Bordetella pertussis Aldehyde dehydrogenase (BP0207) [Q7W0D6]

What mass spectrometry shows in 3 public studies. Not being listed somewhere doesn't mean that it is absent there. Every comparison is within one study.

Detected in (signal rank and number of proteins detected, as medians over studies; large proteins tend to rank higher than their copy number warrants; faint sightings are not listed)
cultured cells: rank 920 of 1900 (2 studies, 780 to 1100)

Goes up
iron-depleted vs iron-replete medium, wild type — Bordetella pertussis Tohama I cultured in Steiner-Scholte medium — quantified only in WT iron-depleted (n=4)
iron-depleted vs iron-replete medium, hfq mutant — Bordetella pertussis Tohama I cultured in Steiner-Scholte medium — quantified only in hfq mutant iron-depleted (n=4)